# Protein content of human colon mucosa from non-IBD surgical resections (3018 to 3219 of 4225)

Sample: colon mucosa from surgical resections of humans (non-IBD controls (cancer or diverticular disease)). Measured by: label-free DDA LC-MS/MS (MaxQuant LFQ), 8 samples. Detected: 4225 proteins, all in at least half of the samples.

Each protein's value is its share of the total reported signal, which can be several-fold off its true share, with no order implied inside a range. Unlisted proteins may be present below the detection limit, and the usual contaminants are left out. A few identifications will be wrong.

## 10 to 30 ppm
symbol,accession,protein name
AAMP,Q13685,Angio-associated migratory cell protein
ABHD12,Q8N2K0,Lysophosphatidylserine lipase ABHD12
AGO2,Q9UKV8,Protein argonaute-2
AGPAT3,Q9NRZ7,1-acyl-sn-glycerol-3-phosphate acyltransferase gamma
AIDA,Q96BJ3,"Axin interactor, dorsalization-associated protein"
AKAP13,Q12802,A-kinase anchor protein 13
ANKHD1,Q8IWZ3,Ankyrin repeat and KH domain-containing protein 1
AP1G2,O75843,AP-1 complex subunit gamma-like 2
APOL1,O14791,Apolipoprotein L1
ARHGAP4,P98171,Rho GTPase-activating protein 4
ARHGAP45,Q92619,Rho GTPase-activating protein 45
ARHGEF6,Q15052,Rho guanine nucleotide exchange factor 6
ARIH1,Q9Y4X5,E3 ubiquitin-protein ligase ARIH1
ARMC10,Q8N2F6,Armadillo repeat-containing protein 10
ARMCX3,Q9UH62,Armadillo repeat-containing X-linked protein 3
ARRB2,P32121,Beta-arrestin-2
ASH2L,Q9UBL3,Set1/Ash2 histone methyltransferase complex subunit ASH2
ATG7,O95352,Ubiquitin-like modifier-activating enzyme ATG7
ATRN,O75882,Attractin
AVL9,Q8NBF6,Late secretory pathway protein AVL9 homolog
B3GNT3,Q9Y2A9,"N-acetyllactosaminide beta-1,3-N-acetylglucosaminyltransferase 3"
BAG1,Q99933,BAG family molecular chaperone regulator 1
BAG5,Q9UL15,BAG family molecular chaperone regulator 5
BCKDHB,P21953,"2-oxoisovalerate dehydrogenase subunit beta, mitochondrial"
BCS1L,Q9Y276,Mitochondrial chaperone BCS1
BTF3,P20290,Transcription factor BTF3
C2CD5,Q86YS7,C2 domain-containing protein 5
C6,P13671,Complement component C6
C8B,P07358,Complement component C8 beta chain
CAPS,Q13938,Calcyphosin
CARD19,Q96LW7,Caspase recruitment domain-containing protein 19
CBFB,Q13951,Core-binding factor subunit beta
CCDC51,Q96ER9,Mitochondrial potassium channel
CD82,P27701,CD82 antigen
CDIPT,O14735,CDP-diacylglycerol--inositol 3-phosphatidyltransferase
CDK11B/CDK11A,P21127,Cyclin-dependent kinase 11B
CFD,P00746,Complement factor D
CHCHD4,Q8N4Q1,Mitochondrial intermembrane space import and assembly protein 40
CHLSN,Q9BRJ6,Protein cholesin
CHORDC1,Q9UHD1,Cysteine and histidine-rich domain-containing protein 1
CNRIP1,Q96F85,CB1 cannabinoid receptor-interacting protein 1
COPS7B,Q9H9Q2,COP9 signalosome complex subunit 7b
COQ6,Q9Y2Z9,"Ubiquinone biosynthesis monooxygenase COQ6, mitochondrial"
COQ7,Q99807,"NADPH-dependent 3-demethoxyubiquinone 3-hydroxylase, mitochondrial"
CPQ,Q9Y646,Carboxypeptidase Q
CRACR2A,Q9BSW2,EF-hand calcium-binding domain-containing protein 4B
CRLF3,Q8IUI8,Cytokine receptor-like factor 3
CTBP2,P56545,C-terminal-binding protein 2
CWF19L1,Q69YN2,CWF19-like protein 1
DCAF8,Q5TAQ9,DDB1- and CUL4-associated factor 8
DCK,P27707,Deoxycytidine kinase
DGKA,P23743,Diacylglycerol kinase alpha
DNAJC9,Q8WXX5,DnaJ homolog subfamily C member 9
DRG2,P55039,Developmentally-regulated GTP-binding protein 2
DTNA,Q9Y4J8,Dystrobrevin alpha
EFNB1,P98172,Ephrin-B1
EMC2,Q15006,ER membrane protein complex subunit 2
EMC8,O43402,ER membrane protein complex subunit 8
ENSP00000347271,ENSP00000347271,
ENSP00000354860,ENSP00000354860,
ENSP00000377928,ENSP00000377928,
ERBB2,P04626,Receptor tyrosine-protein kinase erbB-2
ERLEC1,Q96DZ1,Endoplasmic reticulum lectin 1
EXOC1,Q9NV70,Exocyst complex component 1
EXOC7,Q9UPT5,Exocyst complex component 7
EXOSC6,Q5RKV6,Exosome complex component MTR3
F12,P00748,Coagulation factor XII
FAAH,O00519,Fatty-acid amide hydrolase 1
FAHD2A/FAHD2B,Q96GK7,"Oxaloacetate tautomerase FAHD2A, mitochondrial"
FAM114A2,Q9NRY5,Protein FAM114A2
FAM177A1,Q8N128,Protein FAM177A1
FAM83H,Q6ZRV2,Protein FAM83H
FLAD1,Q8NFF5,FAD synthase
FMNL1,O95466,Formin-like protein 1
GABARAPL2,P60520,Gamma-aminobutyric acid receptor-associated protein-like 2
GALNT5,Q7Z7M9,Polypeptide N-acetylgalactosaminyltransferase 5
GAPVD1,Q14C86,GTPase-activating protein and VPS9 domain-containing protein 1
GCLM,P48507,Glutamate--cysteine ligase regulatory subunit
GGPS1,O95749,Geranylgeranyl pyrophosphate synthase
GNS,P15586,N-acetylglucosamine-6-sulfatase
GRK2,P25098,Beta-adrenergic receptor kinase 1
GSK3A,P49840,Glycogen synthase kinase-3 alpha
GTF2F2,P13984,General transcription factor IIF subunit 2
HDAC2,Q92769,Histone deacetylase 2
HMGN5,P82970,High mobility group nucleosome-binding domain-containing protein 5
HNF4A,P41235,Hepatocyte nuclear factor 4-alpha
HNRNPLL,Q8WVV9,Heterogeneous nuclear ribonucleoprotein L-like
ICAM3,P32942,Intercellular adhesion molecule 3
IGFBP7,Q16270,Insulin-like growth factor-binding protein 7
ITM2C,Q9NQX7,Integral membrane protein 2C
KIF21A,Q7Z4S6,Kinesin-like protein KIF21A
KPNA6/KPNA5,O60684,Importin subunit alpha-7
L2HGDH,Q9H9P8,"L-2-hydroxyglutarate dehydrogenase, mitochondrial"
LAMTOR3,Q9UHA4,Ragulator complex protein LAMTOR3
LANCL2,Q9NS86,LanC-like protein 2
LEMD3,Q9Y2U8,Inner nuclear membrane protein Man1
LZTFL1,Q9NQ48,Leucine zipper transcription factor-like protein 1
MATN2,O00339,Matrilin-2
MFF,Q9GZY8,Mitochondrial fission factor
MMAB,Q96EY8,Corrinoid adenosyltransferase MMAB
MOV10,Q9HCE1,Helicase MOV-10
MRPL16,Q9NX20,Large ribosomal subunit protein uL16m
MRPL17,Q9NRX2,Large ribosomal subunit protein bL17m
MRPL19,P49406,Large ribosomal subunit protein bL19m
MRPL20,Q9BYC9,Large ribosomal subunit protein bL20m
MRPL22,Q9NWU5,Large ribosomal subunit protein uL22m
MRPL23,Q16540,Large ribosomal subunit protein uL23m
MRPL3,P09001,Large ribosomal subunit protein uL3m
MRPL48,Q96GC5,Large ribosomal subunit protein mL48
MRPS10,P82664,Small ribosomal subunit protein uS10m
MRPS16,Q9Y3D3,Small ribosomal subunit protein bS16m
MRPS17,Q9Y2R5,Small ribosomal subunit protein uS17m
MSI2,Q96DH6,RNA-binding protein Musashi homolog 2
MUC4,Q99102,Mucin-4
MX1,P20591,Interferon-induced GTP-binding protein Mx1
NBAS,A2RRP1,NBAS subunit of NRZ tethering complex
NCK2,O43639,Cytoplasmic protein NCK2
NCOR1,O75376,Nuclear receptor corepressor 1
NDUFAF3,Q9BU61,NADH dehydrogenase [ubiquinone] 1 alpha subcomplex assembly factor 3
NECTIN2,Q92692,Nectin-2
NMNAT1,Q9HAN9,Nicotinamide/nicotinic acid mononucleotide adenylyltransferase 1
NNMT,P40261,Nicotinamide N-methyltransferase
NPEPL1,Q8NDH3,Probable aminopeptidase NPEPL1
NRDC,O43847,Nardilysin
NTPCR,Q9BSD7,Cancer-related nucleoside-triphosphatase
NUB1,Q9Y5A7,NEDD8 ultimate buster 1
NUMB,P49757,Protein numb homolog
NUP107,P57740,Nuclear pore complex protein Nup107
NUP58,Q9BVL2,Nucleoporin p58/p45
NXF1,Q9UBU9,Nuclear RNA export factor 1
PAPSS1,O43252,Bifunctional 3'-phosphoadenosine 5'-phosphosulfate synthase 1
PDE4DIP,Q5VU43,Myomegalin
PEA15,Q15121,Astrocytic phosphoprotein PEA-15
PELP1,Q8IZL8,"Proline-, glutamic acid- and leucine-rich protein 1"
PEX14,O75381,Peroxisomal membrane protein PEX14
PGP,A6NDG6,Glycerol-3-phosphate phosphatase
PLIN1,O60240,Perilipin-1
POLDIP3,Q9BY77,Polymerase delta-interacting protein 3
POLR1C,O15160,DNA-directed RNA polymerases I and III subunit RPAC1
PPID,Q08752,Peptidyl-prolyl cis-trans isomerase D
PPIL1,Q9Y3C6,Peptidyl-prolyl cis-trans isomerase-like 1
PPIP5K2,O43314,Inositol hexakisphosphate and diphosphoinositol-pentakisphosphate kinase 2
PPM1B,O75688,Protein phosphatase 1B
PPP1R21,Q6ZMI0,Protein phosphatase 1 regulatory subunit 21
PPP4C,P60510,Serine/threonine-protein phosphatase 4 catalytic subunit
PPP6R3,Q5H9R7,Serine/threonine-protein phosphatase 6 regulatory subunit 3
PRPF38A,Q8NAV1,Pre-mRNA-splicing factor 38A
PRPSAP1,Q14558,Phosphoribosyl pyrophosphate synthase-associated protein 1
PTBP3,O95758,Polypyrimidine tract-binding protein 3
PTGR2,Q8N8N7,Prostaglandin reductase 2
PTMS,P20962,Parathymosin
PTPRK,Q15262,Receptor-type tyrosine-protein phosphatase kappa
QNG1,Q5T6V5,Queuosine 5'-phosphate N-glycosylase/hydrolase
RAP1A,P62834,Ras-related protein Rap-1A
RARRES2,Q99969,Retinoic acid receptor responder protein 2
RBM17,Q96I25,Splicing factor 45
RBM26,Q5T8P6,RNA-binding protein 26
RP2,O75695,Protein XRP2
RPE,Q96AT9,Ribulose-phosphate 3-epimerase
RSL1D1,O76021,Ribosomal L1 domain-containing protein 1
SCAF4,O95104,SR-related and CTD-associated factor 4
SELENOH,Q8IZQ5,Selenoprotein H
SETD3,Q86TU7,Actin-histidine N-methyltransferase
SIGLEC1,Q9BZZ2,Sialoadhesin
SIRT5,Q9NXA8,"NAD-dependent protein deacylase sirtuin-5, mitochondrial"
SMAP,O00193,Small acidic protein
SMPDL3A,Q92484,Cyclic GMP-AMP phosphodiesterase SMPDL3A
SNAP29,O95721,Synaptosomal-associated protein 29
SNX7,Q9UNH6,Sorting nexin-7
SORT1,Q99523,Sortilin
SPATS2L,Q9NUQ6,SPATS2-like protein
SRM,P19623,Spermidine synthase
SRP19,P09132,Signal recognition particle 19 kDa protein
STAG2,Q8N3U4,Cohesin subunit SA-2
STAP2,Q9UGK3,Signal-transducing adaptor protein 2
STING1,Q86WV6,Stimulator of interferon genes protein
STRN3,Q13033,Striatin-3
STRN4,Q9NRL3,Striatin-4
STUB1,Q9UNE7,E3 ubiquitin-protein ligase CHIP
STX8,Q9UNK0,Syntaxin-8
STXBP1,P61764,Syntaxin-binding protein 1
SUPV3L1,Q8IYB8,"ATP-dependent RNA helicase SUPV3L1, mitochondrial"
TBC1D2,Q9BYX2,TBC1 domain family member 2A
TMEM126A,Q9H061,Transmembrane protein 126A
TMF1,P82094,TATA element modulatory factor
TOLLIP,Q9H0E2,Toll-interacting protein
TRA2A,Q13595,Transformer-2 protein homolog alpha
TRNT1,Q96Q11,"CCA tRNA nucleotidyltransferase 1, mitochondrial"
TUBGCP2,Q9BSJ2,Gamma-tubulin complex component 2
UBE2G1,P62253,Ubiquitin-conjugating enzyme E2 G1
UBQLN4,Q9NRR5,Ubiquilin-4
VPS16,Q9H269,Vacuolar protein sorting-associated protein 16 homolog
VPS26C,O14972,Vacuolar protein sorting-associated protein 26C
VPS35L,Q7Z3J2,VPS35 endosomal protein-sorting factor-like
VPS51,Q9UID3,Vacuolar protein sorting-associated protein 51 homolog
VPS53,Q5VIR6,Vacuolar protein sorting-associated protein 53 homolog
VTI1B,Q9UEU0,Vesicle transport through interaction with t-SNAREs homolog 1B
WARS2,Q9UGM6,"Tryptophan--tRNA ligase, mitochondrial"
WTAP,Q15007,Pre-mRNA-splicing regulator WTAP
XRCC1,P18887,DNA repair protein XRCC1
YTHDF3/YTHDF1,Q7Z739,YTH domain-containing family protein 3
ZC3H4,Q9UPT8,Zinc finger CCCH domain-containing protein 4